== Sus scrofa PYGL – Alpha-1,4 glucan phosphorylase ==

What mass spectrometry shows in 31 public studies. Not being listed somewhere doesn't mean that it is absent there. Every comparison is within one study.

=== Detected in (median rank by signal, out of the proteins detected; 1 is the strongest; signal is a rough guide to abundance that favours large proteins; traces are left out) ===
* endometrium  rank 140 of 5100 (1 study)
* liver  rank 150 of 3700 (2 studies, 78 to 220)
* airway leukocytes  rank 130 of 2400 (1 study)
* anterior pituitary cells  rank 330 of 6400 (1 study)
* lung upper lobe  rank 240 of 2900 (1 study)
* pituitary gland  rank 360 of 6400 (1 study)
* lung lower lobe  rank 250 of 3200 (1 study)
* left atrium  rank 320 of 5200 (1 study)
* right atrium  rank 370 of 5200 (1 study)
* caudate nucleus  rank 380 of 5100 (1 study)
* lung  rank 370 of 4200 (2 studies, 350 to 390)
* left ventricle  rank 430 of 5000 (1 study)
* breast  rank 290 of 2200 (1 study)
* stomach pylorus  rank 340 of 3000 (1 study)
* cerebral cortex  rank 420 of 4600 (1 study)
* right ventricle  rank 490 of 5000 (1 study)
* distal colon  rank 400 of 3200 (1 study)
* lung  rank 500 of 4600 (1 study)
* stomach fundus  rank 360 of 2400 (1 study)
* peripheral blood mononuclear cells  rank 430 of 2800 (1 study)
* artery  rank 430 of 2100 (1 study)
* pancreatic ductal organoids  rank 870 of 8300 (1 study)
* ileum  rank 560 of 3300 (1 study)
* jejunum  rank 630 of 3500 (1 study)
* granulosa cells  rank 670 of 3700 (2 studies, 210 to 1100)
* cecum  rank 670 of 3500 (1 study)
* heart left ventricle  rank 670 of 3500 (1 study)
* kidney  rank 660 of 3300 (1 study)
* blood plasma  rank 370 of 1000 (1 study)
* jejunum (Sus scrofa domesticus with Porcine epidemic diarrhea virus)  rank 420 of 1300 (1 study)
* jejunum  rank 440 of 1300 (1 study)
* IPEC-J2 cells  rank 550 of 2000 (1 study)
* duodenum  rank 860 of 3500 (1 study)
* proximal colon  rank 870 of 3500 (1 study)
* heart  rank 560 of 1400 (1 study)
* pancreas  rank 1300 of 6500 (2 studies)
* IPEC-J2 cells (Sus scrofa with Salmonella enterica)  rank 750 of 2100 (1 study)
* skeletal muscle  rank 1200 of 3000 (1 study)
* heart  rank 1200 of 2400 (1 study)
* longissimus dorsi muscle  rank 2200 of 5100 (1 study)

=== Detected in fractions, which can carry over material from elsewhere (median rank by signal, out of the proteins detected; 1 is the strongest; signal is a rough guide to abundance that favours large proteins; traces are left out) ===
* liver, microsomes  rank 120 of 1600 (1 study)
* liver, microsomes  rank 130 of 1800 (1 study)
* liver, cytosol  rank 110 of 1300 (1 study)
* breast, decellularized extracellular matrix  rank 190 of 1300 (1 study)

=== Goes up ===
* blood plasma of female Yorkshire pigs depleted of abundant proteins, 36 h into the experiment | abdominal sepsis with early APRV vs sham laparotomy | 2.8-fold (n=4)
* longissimus dorsi muscle of large-body Lijiang pigs | 6 months vs 0 months old, large-body Lijiang pigs | 2.4-fold (n=3)
* longissimus dorsi muscle of small-body Lijiang pigs | 6 months vs 0 months old, small-body Lijiang pigs | 2.2-fold (n=3)